== PNN Pinin in Homo sapiens (entries 1 to 251 of 1007) ==

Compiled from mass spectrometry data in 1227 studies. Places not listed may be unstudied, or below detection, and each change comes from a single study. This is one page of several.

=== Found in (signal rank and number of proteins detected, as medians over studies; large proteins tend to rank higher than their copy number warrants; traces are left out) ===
* CHME3 cells [no. 76 of 3800 (1 study)]
* HaCaT cells (Homo sapiens with Human alphaherpesvirus 1) [no. 210 of 5800 (1 study)]
* embryoid bodies [no. 280 of 7200 (1 study)]
* iPSC-derived neural cells [no. 300 of 8300 (1 study)]
* Flp-In T-REx 293 cells [no. 320 of 8300 (1 study)]
* NALM-6 cells [no. 320 of 8100 (1 study)]
* RC-K8 cells [no. 320 of 7800 (1 study)]
* SNU-C5 cells (Homo sapiens with Escherichia coli) [no. 350 of 9100 (1 study)]
* BT40 cells [no. 270 of 4600 (1 study)]
* SNU-C5 cells [no. 370 of 8000 (1 study)]
* JJN-3 cells [no. 380 of 8400 (1 study)]
* iPSC-derived retinal pigment epithelium [no. 380 of 7600 (1 study)]
* cancer cell lines [no. 380 of 6900 (2 studies, 230 to 540)]
* GSC456 glioblastoma stem cells [no. 400 of 7000 (1 study)]
* Purkinje cells [no. 280 of 3400 (1 study)]
* MOLT-4 cells [no. 370 of 5600 (2 studies, 350 to 380)]
* fibroblasts (Homo sapiens with Human betaherpesvirus 5) [no. 420 of 6900 (1 study)]
* ovarian clear cell carcinoma cells [no. 400 of 6100 (1 study)]
* hESC-derived organoids [no. 430 of 7200 (1 study)]
* acute myeloid leukemia cells [no. 340 of 4300 (1 study)]
* KBM-7 cells [no. 460 of 7500 (1 study)]
* iPSC-derived neuronal cells [no. 480 of 7600 (1 study)]
* B cells [no. 390 of 4900 (2 studies, 210 to 560)]
* urothelial cells (Homo sapiens with BK polyomavirus) [no. 510 of 7500 (1 study)]
* ERα-CALUX cells [no. 410 of 4700 (1 study)]
* OMM2.3 cells [no. 340 of 3300 (1 study)]
* 293T cells (Homo sapiens with Severe acute respiratory syndrome coronavirus 2) [no. 530 of 7600 (1 study)]
* urothelial cells [no. 530 of 7500 (1 study)]
* MCF7 and T47D cells [no. 540 of 7400 (1 study)]
* A549 cells (Homo sapiens with Simian adenovirus Y25 with Severe acute respiratory syndrome coronavirus 2) [no. 500 of 6400 (1 study)]
* renal proximal tubular epithelial cells (Homo sapiens with BK polyomavirus) [no. 550 of 7500 (1 study)]
* renal proximal tubular epithelial cells [no. 560 of 7500 (1 study)]
* kidney cortex [no. 200 of 960 (1 study)]
* Hep3B2.1-7 cells [no. 520 of 6600 (1 study)]
* LM2 cells [no. 560 of 7400 (1 study)]
* N/TERT-1 keratinocytes [no. 540 of 6900 (1 study)]
* AMO-1 cells [no. 410 of 3900 (2 studies, 350 to 470)]
* neurons [no. 500 of 5800 (1 study)]
* astrocytes (Homo sapiens with Human immunodeficiency virus 1 with Severe acute respiratory syndrome coronavirus 2) [no. 490 of 5600 (1 study)]
* BeWo b30 cells [no. 420 of 4000 (1 study)]
* MFM223 and MDA-MB-231 cells [no. 550 of 6900 (1 study)]
* T2 cells [no. 460 of 4700 (1 study)]
* embryonic stem cells [no. 570 of 7100 (6 studies, 230 to 1600)]
* K029A cells [no. 560 of 6600 (1 study)]
* double-positive cells [no. 530 of 5800 (1 study)]
* 1BR3-hTERT cells [no. 600 of 7400 (1 study)]
* endothelial colony forming cells [no. 650 of 8300 (1 study)]
* KG-1a cells [no. 550 of 6000 (1 study)]
* EGI-1 cells [no. 540 of 5800 (1 study)]
* tumor [no. 570 of 6200 (1 study)]
* SK-N-BE(2) cells (Homo sapiens with Human alphaherpesvirus 3) [no. 540 of 5600 (1 study)]
* pericytes (Homo sapiens with Severe acute respiratory syndrome coronavirus 2) [no. 580 of 6500 (1 study)]
* EOL-1 cells [no. 560 of 5900 (1 study)]
* OCI-AML2 cells [no. 530 of 5200 (2 studies, 450 to 620)]
* skin-derived mast cells [no. 470 of 4100 (1 study)]
* pancreatic neuroendocrine neoplasm [no. 620 of 7000 (1 study)]
* KYSE-270 cells [no. 680 of 8300 (1 study)]
* U1 cells (Homo sapiens with Human immunodeficiency virus 1) [no. 600 of 6400 (1 study)]
* iPSC-derived cardiac cells [no. 620 of 6800 (1 study)]
* SEM cells [no. 680 of 8100 (1 study)]
* OV231 cells [no. 640 of 7200 (1 study)]
* MEL202 R625G-DEG cells [no. 690 of 7900 (1 study)]
* astrocytes (Homo sapiens with Severe acute respiratory syndrome coronavirus 2) [no. 580 of 5600 (1 study)]
* CD34+ hematopoietic stem/progenitor cells [no. 650 of 7000 (1 study)]
* BT-20 cells [no. 710 of 8100 (1 study)]
* NCI-H929 cells [no. 730 of 8500 (1 study)]
* MM6 cells [no. 610 of 5900 (1 study)]
* UT-7 cells [no. 600 of 5900 (1 study)]
* Kasumi-1 cells [no. 530 of 4500 (3 studies, 460 to 670)]
* LP-1 cells [no. 720 of 8100 (1 study)]
* U937 cells [no. 590 of 5400 (6 studies, 460 to 1200)]
* MD55A3 cells [no. 710 of 7700 (1 study)]
* fibroblasts (Homo sapiens with Murine respirovirus) [no. 690 of 7300 (1 study)]
* BLM cells [no. 710 of 7700 (1 study)]
* GP2d cells [no. 640 of 6200 (1 study)]
* TIG-3 cells [no. 660 of 6700 (1 study)]
* A549-ACE2 cells (Homo sapiens with Severe acute respiratory syndrome coronavirus 2) [no. 620 of 5700 (3 studies, 570 to 1400)]
* A549-ACE2 cells [no. 620 of 5700 (3 studies, 590 to 1500)]
* 451Lu cells [no. 520 of 4000 (1 study)]
* Burkitt lymphoma tumor [no. 570 of 4900 (1 study)]
* SET-2 cells [no. 630 of 5900 (1 study)]
* testis [no. 630 of 5700 (1 study)]
* H9 embryonic stem cells [no. 560 of 4600 (1 study)]
* SF188 cells [no. 440 of 2800 (1 study)]
* naive pluripotent stem cells [no. 540 of 4300 (1 study)]
* T-REx-293 cells [no. 700 of 7100 (2 studies, 690 to 710)]
* SW1990 cells [no. 700 of 7000 (1 study)]
* SKM-1 cells [no. 650 of 6000 (1 study)]
* Mono-Mac-6 cells [no. 650 of 6000 (1 study)]
* T-ALL cells [no. 580 of 4800 (2 studies, 380 to 780)]
* NCI-H1568 cells [no. 720 of 7200 (1 study)]
* ML-2 cells [no. 650 of 5800 (1 study)]
* diffuse intrinsic pontine glioma cells [no. 440 of 2600 (1 study)]
* OPM-2 cells [no. 770 of 8100 (1 study)]
* neural progenitor cells [no. 690 of 6500 (4 studies, 640 to 750)]
* HFFF-TERT fibroblasts [no. 710 of 6900 (2 studies, 490 to 930)]
* HK-2 cells (Homo sapiens with Severe acute respiratory syndrome coronavirus 2) [no. 570 of 4300 (1 study)]
* stem cell-derived cerebral organoids [no. 640 of 5600 (1 study)]
* KG-1 cells [no. 670 of 6000 (1 study)]
* urothelial tumoroids [no. 540 of 3800 (1 study)]
* PL-21 cells [no. 660 of 5700 (1 study)]
* NB1 cells [no. 800 of 8300 (2 studies, 710 to 880)]
* JeKo-1 cells [no. 650 of 5500 (1 study)]
* OCI-AML5 cells [no. 680 of 5900 (1 study)]
* pericytes (Homo sapiens with Human immunodeficiency virus 1 with Severe acute respiratory syndrome coronavirus 2) [no. 720 of 6500 (1 study)]
* NT2 cells [no. 700 of 6100 (2 studies, 560 to 830)]
* iPSC-derived cardioids [no. 600 of 4600 (1 study)]
* A673 cells [no. 690 of 5900 (2 studies, 190 to 1200)]
* Flp-In 293 cells [no. 780 of 7700 (1 study)]
* BT-549 cells [no. 690 of 5900 (4 studies, 590 to 820)]
* cultured cancer cells [no. 820 of 8300 (1 study)]
* TEX cells [no. 740 of 6800 (1 study)]
* kidney organoids [no. 560 of 3800 (2 studies, 340 to 770)]
* HFFF-TERT fibroblasts (Homo sapiens with Human betaherpesvirus 5) [no. 750 of 7000 (2 studies, 590 to 910)]
* SIG-M5 cells [no. 680 of 5800 (1 study)]
* CD4+ CAR-T cells [no. 640 of 5100 (1 study)]
* breast cell lines [no. 440 of 2300 (1 study)]
* HEL92.1.7 cells [no. 690 of 5800 (1 study)]
* OCI cells [no. 490 of 2900 (1 study)]
* HLE-B3 cells [no. 620 of 4600 (1 study)]
* Huh7 cells (Homo sapiens with MERS coronavirus) [no. 760 of 6900 (1 study)]
* HFFF-TERT fibroblasts (Homo sapiens with Vaccinia virus) [no. 760 of 6900 (2 studies, 470 to 1000)]
* PEO1 cells [no. 730 of 6300 (1 study)]
* LS180 cells [no. 960 of 11000 (1 study)]
* OCI-Ly1 cells [no. 820 of 7900 (1 study)]
* neural stem cell spheroids [no. 480 of 2600 (1 study)]
* urothelial tumor cells [no. 580 of 3700 (1 study)]
* medulloblastoma tumor [no. 860 of 8300 (1 study)]
* ME-1 cells [no. 720 of 5800 (1 study)]
* RS4;11 cells [no. 720 of 5800 (1 study)]
* NBL-S cells [no. 590 of 3900 (1 study)]
* gastric cancer cell lines [no. 820 of 7500 (1 study)]
* SD-1 cells [no. 730 of 5700 (1 study)]
* SK-MEL-147 cells [no. 860 of 8000 (1 study)]
* VL-17A cells [no. 750 of 6100 (1 study)]
* HEK293 cells [no. 740 of 5900 (48 studies, middle half 570 to 1000)]
* VCaP cells [no. 770 of 6300 (2 studies, 570 to 960)]
* MAST109 cells [no. 910 of 8700 (1 study)]
* A431 cells [no. 870 of 7900 (3 studies, 380 to 1700)]
* EBC-1 cells [no. 690 of 5000 (2 studies, 470 to 910)]
* MDA-MB-435 cells [no. 440 of 2000 (1 study)]
* thymus [no. 550 of 3100 (1 study)]
* 1321N1 cells [no. 1000 of 11000 (1 study)]
* neuroblastoma cells [no. 520 of 2700 (2 studies, 480 to 560)]
* RH36 cells [no. 650 of 4300 (1 study)]
* mammary xenograft tumor (Homo sapiens with Mus musculus) [no. 900 of 8100 (1 study)]
* proximal tubular epithelial cells [no. 800 of 6400 (1 study)]
* Hs 578T cells [no. 750 of 5600 (2 studies, 650 to 860)]
* peripheral blood mononuclear cells [no. 780 of 6100 (4 studies, 550 to 1400)]
* Mast97 cells [no. 940 of 8700 (1 study)]
* A549 cells (Homo sapiens with Human adenovirus C serotype 5) [no. 760 of 5600 (1 study)]
* iPSC-derived astrocytes (Homo sapiens with JC polyomavirus) [no. 880 of 7600 (1 study)]
* cervical squamous cell carcinoma cells [no. 810 of 6300 (1 study)]
* HK-2 cells [no. 690 of 4600 (2 studies, 410 to 970)]
* HAP1 cells [no. 860 of 7000 (12 studies, middle half 500 to 1000)]
* mesenchymal stem cells [no. 850 of 6900 (2 studies, 490 to 1200)]
* trophectoderm-like cells [no. 950 of 8600 (1 study)]
* SKOV3-IP1 cells [no. 810 of 6300 (1 study)]
* LNCaP-abl cells [no. 440 of 1900 (1 study)]
* OVCAR-3 cells [no. 880 of 7300 (3 studies, 750 to 1100)]
* OCI-AML3 cells [no. 680 of 4300 (3 studies, 550 to 690)]
* skeletal muscle myotubes [no. 620 of 3600 (1 study)]
* Ewing sarcoma xenograft tumors (Homo sapiens with Mus musculus) [no. 770 of 5600 (1 study)]
* 293T cells [no. 760 of 5400 (2 studies, 530 to 990)]
* A549-hACE2 cells (Homo sapiens with Severe acute respiratory syndrome coronavirus 2) [no. 850 of 6700 (1 study)]
* A549-hACE2 cells [no. 860 of 6700 (1 study)]
* B-ALL cells [no. 450 of 1800 (1 study)]
* SNU-423 cells [no. 860 of 6600 (1 study)]
* HEK293T cells [no. 780 of 5300 (45 studies, middle half 440 to 940)]
* Huh7 cells (Homo sapiens with Severe acute respiratory syndrome coronavirus 2) [no. 820 of 5900 (2 studies, 640 to 1000)]
* TT cells [no. 970 of 8100 (1 study)]
* peripheral blood AML blasts [no. 800 of 5500 (1 study)]
* PLB-985 cells [no. 830 of 5900 (1 study)]
* COR-L24 cells [no. 1000 of 8500 (1 study)]
* colon cancer cells [no. 850 of 6100 (1 study)]
* pluripotent stem cell-derived neurons [no. 690 of 4100 (1 study)]
* NCI-H23 cells [no. 800 of 5400 (2 studies, 590 to 1000)]
* A549 cells (Homo sapiens with Influenza A virus) [no. 920 of 7100 (4 studies, 350 to 1900)]
* THP-1 cells (Homo sapiens with Semliki Forest virus) [no. 770 of 4900 (1 study)]
* SH-SY5Y cells [no. 920 of 7100 (16 studies, middle half 630 to 1300)]
* prostate cancer cells [no. 920 of 7100 (3 studies, 500 to 1200)]
* NLF cells [no. 660 of 3600 (1 study)]
* RPMI-8226 cells [no. 770 of 4900 (3 studies, 560 to 1200)]
* stem cell-derived islets [no. 760 of 4700 (1 study)]
* MM.1S cells [no. 830 of 5600 (8 studies, middle half 710 to 1100)]
* induced pluripotent stem cells [no. 930 of 7000 (20 studies, middle half 660 to 1100)]
* HEL cells [no. 830 of 5500 (1 study)]
* pluripotent stem cells [no. 840 of 5600 (1 study)]
* Jurkat cells [no. 840 of 5600 (19 studies, middle half 610 to 1100)]
* SK-N-SH cells [no. 650 of 3300 (1 study)]
* SU.86.86 cells [no. 1000 of 7900 (1 study)]
* RD cells [no. 1000 of 7700 (2 studies, 820 to 1200)]
* AML blasts [no. 860 of 5800 (2 studies, 620 to 1100)]
* Merkel cell carcinoma xenograft tumor (Homo sapiens with Mus musculus) [no. 1200 of 11000 (1 study)]
* SK-N-SH cells (Homo sapiens with Japanese encephalitis virus) [no. 650 of 3200 (1 study)]
* fibroblasts (Homo sapiens with human cytomegalovirus) [no. 930 of 6600 (1 study)]
* KCNR cells [no. 1100 of 8700 (1 study)]
* KMS-34 cells [no. 790 of 4700 (1 study)]
* 143B cells [no. 780 of 4500 (1 study)]
* MDA-MB-468 cells [no. 870 of 5600 (5 studies, 770 to 1300)]
* Huh7 cells [no. 1000 of 7300 (10 studies, middle half 790 to 1200)]
* valve interstitial cells [no. 1000 of 7600 (1 study)]
* SW480 cells [no. 950 of 6500 (9 studies, middle half 750 to 1200)]
* AML cells [no. 910 of 5800 (4 studies, 520 to 1200)]
* SW480 and SW620 cells [no. 720 of 3700 (1 study)]
* liver sinusoidal endothelial cells [no. 990 of 6800 (1 study)]
* RKO cells [no. 860 of 5200 (9 studies, middle half 590 to 900)]
* K562 cells [no. 920 of 5900 (23 studies, middle half 710 to 1300)]
* SK-OV-3 cells [no. 750 of 3900 (5 studies, 530 to 1700)]
* Huh7 cells (Homo sapiens with SARS coronavirus) [no. 960 of 6500 (1 study)]
* fibroblasts [no. 910 of 5700 (6 studies, 680 to 2800)]
* SK-N-SH cells (Homo sapiens with West Nile virus) [no. 680 of 3200 (1 study)]
* NCI-H292 cells [no. 930 of 6000 (1 study)]
* HT-29 cells [no. 1000 of 7100 (6 studies, 370 to 1500)]
* HEK293 Flp-In cells [no. 1100 of 8400 (1 study)]
* tumor pericytes [no. 910 of 5600 (1 study)]
* U-87 MG cells [no. 1000 of 7400 (3 studies, 940 to 1700)]
* LS1034 cells [no. 1100 of 7900 (1 study)]
* RERF-LC-KJ cells [no. 690 of 3300 (1 study)]
* SK-MEL-2 cells [no. 980 of 6600 (1 study)]
* medulloblastoma [no. 1100 of 7700 (2 studies, 840 to 1300)]
* HSC-6 cells [no. 690 of 3200 (1 study)]
* prostate cancer organoids [no. 1000 of 7100 (1 study)]
* H460 cells [no. 850 of 4800 (2 studies, 660 to 1000)]
* PeTa cells [no. 750 of 3700 (1 study)]
* NT2-D1 cells [no. 860 of 4800 (1 study)]
* BT-474 cells [no. 950 of 5800 (4 studies, 620 to 2500)]
* naive T cells [no. 910 of 5400 (1 study)]
* P12-ICHIKAWA cells [no. 720 of 3300 (1 study)]
* RD cells (Homo sapiens with Enterovirus A71) [no. 640 of 2600 (1 study)]
* lentoid bodies [no. 1200 of 8700 (1 study)]
* MCF7-TR cells [no. 450 of 1300 (1 study)]
* SU-DIPGXIII cells [no. 650 of 2600 (1 study)]
* NB4 cells [no. 890 of 4900 (2 studies, 640 to 1100)]
* CCRF-CEM cells [no. 770 of 3600 (1 study)]
* H1792 cells [no. 680 of 2900 (1 study)]
* CD4+CCR6+ T cells [no. 900 of 5000 (1 study)]
* WM239A cells [no. 1100 of 7200 (1 study)]
* foreskin fibroblasts [no. 890 of 4900 (2 studies, 820 to 960)]
* induced neurons [no. 1000 of 6700 (4 studies, 53 to 1300)]
* Calu-3 cells (Homo sapiens with Severe acute respiratory syndrome coronavirus 2) [no. 1100 of 7400 (4 studies, 580 to 1900)]
* HCT116 cells [no. 910 of 5100 (34 studies, middle half 770 to 1000)]
* WaGa cells (Homo sapiens with Merkel cell polyomavirus) [no. 830 of 4200 (1 study)]
* KARPAS-45 cells [no. 750 of 3400 (1 study)]
* memory T cells [no. 960 of 5500 (1 study)]
* HPB-ALL cells [no. 740 of 3200 (1 study)]
* MV4-11 cells [no. 1000 of 6300 (6 studies, 600 to 2200)]
* cortical plate [no. 660 of 2600 (1 study)]
* MelJuSo cells [no. 930 of 5000 (2 studies, 760 to 1100)]
* HMC3 cells [no. 1200 of 8100 (2 studies, 650 to 1700)]
* SK-MEL-28 cells [no. 1100 of 7000 (2 studies, 980 to 1200)]